Mus musculus 1110002E22Rik Uncharacterized protein C4orf54 homolog

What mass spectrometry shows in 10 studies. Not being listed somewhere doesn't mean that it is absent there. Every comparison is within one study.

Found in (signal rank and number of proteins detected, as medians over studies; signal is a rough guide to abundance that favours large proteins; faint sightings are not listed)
olfactory bulb	#900 of 3600 (1 study)
diaphragm	#1200 of 6100 (1 study)
quadriceps muscle	#910 of 2100 (1 study)
C2C12 myotubes	#2400 of 3600 (1 study)

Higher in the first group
heart of young mice | cardiac-specific Cox10 knockout vs wild type | 2.2× (n=5)
primary myoblasts isolated from mouse gastrocnemius muscle and expanded in culture | ERK inhibitor (24 h) vs DMSO | 70× (n=3)

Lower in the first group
tibialis anterior skeletal muscle of adult mice | p300/CBP double knockout (day 3) vs wild type | 1.5× (n=3)

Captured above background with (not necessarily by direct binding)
pull-downs with recombinant human FLNc domains from lysates of differentiated mouse C2 myotubes | FLNc d18-21 pull-down vs FLNc d1-3 pull-down | 5.6× (n=5)

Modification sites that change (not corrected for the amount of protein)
S1338 phosphorylation (E0CYV9): ULK1/ULK2 double knockout mouse embryonic fibroblasts | HBSS starvation (1 h) vs fed DMEM, in ULK1-re-expressing cells | 5.5× higher (n=5)
T1055 and/or S1060 phosphorylation (E0CYV9): liver of adult male fasted mice with inducible hepatocyte-specific Lkb1 deletion or Cre-negative Lkb1 flox littermate controls | hepatocyte Lkb1 knockout vs wild type, fasted | quantified only in WT fasted (n=4)